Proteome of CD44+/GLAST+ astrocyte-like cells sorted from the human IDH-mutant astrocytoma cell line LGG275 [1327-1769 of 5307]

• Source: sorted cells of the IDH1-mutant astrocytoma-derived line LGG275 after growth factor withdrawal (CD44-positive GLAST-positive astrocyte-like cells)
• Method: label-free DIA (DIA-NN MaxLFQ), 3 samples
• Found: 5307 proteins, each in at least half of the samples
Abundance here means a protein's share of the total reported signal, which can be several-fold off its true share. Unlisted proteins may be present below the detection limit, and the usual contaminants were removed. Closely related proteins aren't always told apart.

Gene	Amount (ppm)
ASAH1	93
WNK1	93
WDR3	93
POFUT2	93
PEPD	93
ALDH1B1	93
CELSR2	93
EIF3A	92
EIF2S2	92
PRRC1	92
LARS2	92
MYH9	92
SSRP1	92
CYRIB	92
LUC7L2	92
PPP4R1	92
MRPL43	92
TMX3	92
WDR77	92
DDX19A	92
TIMM13	92
CHLSN	91
CLIP2	91
PPP2R2A	91
ACTR1B	91
DPM1	91
NEK6	91
LSM4	91
INTS8	91
LLGL1	91
CDC42EP4	91
FDXR	91
PPM1G	91
SNRNP40	91
FAM3C	90
GRPEL1	90
APPL1	90
PNPO	90
TOMM70	90
AMPD2	90
MRM3	90
UEVLD	90
HARS1	90
SMARCC2	90
EIF4B	90
TPR	90
PPIF	90
NCLN	89
UFL1	89
AP2A1	89
PPME1	89
TWF2	89
PLD3	89
RHEB	89
ABHD14B	89
CDC5L	89
PNN	89
PMPCB	89
PHKA2	89
VAMP3	89
NAXD	89
PI4KA	89
GNL1	89
TOM1	89
GUSB	89
CLINT1	89
PRPSAP2	89
ATIC	88
SNX1	88
CBX1	88
GSTM3	88
COX5A	88
NUP35	88
GCDH	88
ACIN1	88
NAGLU	88
SLC25A25	88
TARS1	88
TOMM7	88
G3BP2	88
ACSL3	88
ARPP19	88
PTGR2	87
PMP2	87
PTN	87
ELOB	87
VTA1	87
LRP1	87
SPIRE1	87
GLB1	87
NSF	87
ZMPSTE24	87
PIP4K2B	86
RECQL	86
H1-6	86
PPP1R14B	86
ERLEC1	86
DCX	86
PAIP1	86
DRG1	86
ACTN1	86
POLR2C	86
NCBP1	86
RPL37A	86
NDUFA4	86
MAP2K2	85
SEC13	85
PAK2	85
PTGES2	85
RER1	85
ACACA	85
SEC63	85
DNAJA2	85
UBE2M	85
PFAS	85
MFN2	85
RANBP2	85
PYCR1	85
PDHX	85
KDELR1	85
GPX4	85
GNA11	85
CTR9	84
BPTF	84
MAP4K4	84
PSME2	84
MECP2	84
GPX1	84
GSTT2B	84
PTPRZ1	84
PRKAG1	84
PMVK	84
EMC8	84
ACOT7	84
PDCL3	84
EDF1	84
MINK1	84
TIGAR	84
GOLGA5	84
HDGFL3	83
CYBC1	83
CDV3	83
PURB	83
RBM25	83
RTL8A	83
C9orf78	83
EXOC8	83
BCKDK	83
ME2	83
ATP1A3	82
AP1B1	82
TRIOBP	82
MYO9B	82
SLC27A4	82
ATP6V0A1	82
BPGM	82
CD9	82
AIMP2	82
LAMTOR1	82
RBM39	82
PPP1R7	82
TMED5	82
SNX6	81
ARL8A	81
PRKAR2A	81
IARS2	81
DPP3	81
RPF2	81
IDH3B	81
ACBD5	81
HEPACAM	81
CD44	81
HAGH	81
SRRM2	81
WASHC5	81
ATP6V1B2	81
USP14	80
PNKP	80
MTX2	80
SRSF5	80
ITGB8	80
CPSF6	80
SMARCB1	79
MOB1B/MOB1A	79
EEPD1	79
EPHB1	79
CRYM	79
NUDT4	79
SNRPC	79
CARS1	79
MICOS13	79
PHYHIPL	79
EMC7	79
DIP2A	79
CBR4	79
CISD1	79
SYMPK	79
PITPNB	79
ACAD9	79
THUMPD1	78
EPB41L2	78
SNX12	78
LGALS3BP	78
SMARCA5	78
NT5C2	78
RBM3	78
ADD2	78
HSDL1	78
NEMP1	78
TCEA1	78
ACSS1	78
ATXN2	78
BTF3	78
ILVBL	78
HPRT1	78
PHF5A	78
MAVS	77
TACO1	77
THEM6	77
GALM	77
NUDT16L1	77
MEST	77
CD2BP2	77
BBOX1	77
EIF4E	77
ATP6V1E1	77
SCAMP2	77
NAGA	77
SF3B4	77
CFL2	77
COQ6	77
DDX39A	77
TMEM11	77
PNP	76
SH3KBP1	76
PYCR3	76
EIF3E	76
PODXL	76
PACSIN2	76
SRSF6	76
BCL2L13	76
CSTF1	76
CNOT1	75
HDAC6	75
POLR2B	75
RAD23A	75
MMAB	75
SF3A2	75
MAT2B	75
CPSF7	75
VPS4A	75
NECAP1	75
SMAD2	75
GPAA1	75
CCAR1	75
SNRPB2	75
HTT	75
IMPA1	75
ETF1	74
STAT3	74
IFI16	74
BCKDHB	74
ATP6V0D1	74
GAR1	74
SNX18	74
WDSUB1	74
PFDN2	74
DIP2B	74
TRMT10C	74
NOMO1	74
NCSTN	74
SH3PXD2B	74
WASL	74
UROD	74
PSMD5	73
SNCAIP	73
COX7A2	73
DNAJB11	73
COPS4	73
TMLHE	73
PRPF3	73
TM7SF2	73
CUL3	73
SMARCC1	73
SF3B6	73
MVD	73
DDT	73
DDRGK1	73
GSTO1	73
WIZ	73
SLC3A2	73
CAPN2	73
CPNE2	73
FADS2	73
PRPF4	73
NOLC1	72
CNPY4	72
DIP2C	72
ATP6AP1	72
IDH3G	72
FN3KRP	72
SAR1B	72
EIF3C	72
SMAP	72
GPS1	72
PIPOX	72
TFRC	72
CCDC124	72
SACS	72
PRKCB	72
SCO1	72
SURF1	72
NUP155	72
ERGIC3	72
TSC22D4	72
DOCK7	71
STAT1	71
GOT1	71
ATXN2L	71
SCD	71
GTPBP3	71
GFPT1	71
AGPAT1	71
RBM22	71
UFM1	71
BTF3L4	71
ADPRS	71
B3GAT3	71
DKC1	71
ZNF638	71
OGT	70
TMX4	70
SPR	70
HDLBP	70
EI24	70
DNPH1	70
CKAP5	70
ACOT2	70
EXD2	70
BCS1L	70
PTCD1	70
SUGT1	70
SNRPF	70
CKM	70
SFXN5	70
COPG1	69
P4HA1	69
LAMTOR4	69
AK3	69
KPNA2	69
GSDME	69
SNTB1	69
NDUFA8	69
EIF3F	69
TMX2	69
RANBP3	69
IST1	69
TUBB6	69
NHP2	69
DHTKD1	69
ABCB7	69
CTNND2	69
DAP3	68
PTDSS2	68
AP1G1	68
HSPA14	68
NDUFS3	68
RING1	68
YARS2	68
EXOC3	68
ARHGEF6	68
SEPTIN3	68
SUPT16H	68
SDHA	67
LGALS1	67
RBBP7	67
CPS1	67
PIGT	67
CDC42BPB	67
MTOR	67
LSM2	67
MT-CYB	67
PPP5C	67
DYNC1LI1	67
PCK2	67
MMUT	67
PTTG1IP	66
ARFGAP1	66
EIF3K	66
ADRM1	66
HNRNPF	66
HACD2	66
SNX27	66
NUDT3	66
FOXK1	66
HTRA2	66
EIF3L	66
CDIPT	66
PDP1	66
SIAE	66
CHMP1A	66
PGM2	66
EPS15L1	66
PFDN6	66
RMDN1	66
GMPS	66
TBL2	66
RAB13	66
SMAP1	66
EHD4	66
LANCL2	66
PPP6C	66
RHOT1	66
SMARCA4	66
NSDHL	66
CNOT9	66
SLC12A4	66
PHF2	65
AQP4	65
TIA1	65
SLC1A4	65
EEF1E1	65
SGPL1	65
GALE	65
NAT10	65
MIX23	65
PBRM1	65
DUSP3	65
RBM12B	65
VAC14	65
NIPSNAP1	65
GSPT2	65
TAOK3	65
PDLIM5	65
RFC5	65
ZNF326	65
BAX	65
PTPN23	64
ALDH1L2	64
GPD1L	64
RANGAP1	64
CROT	64
RPE	64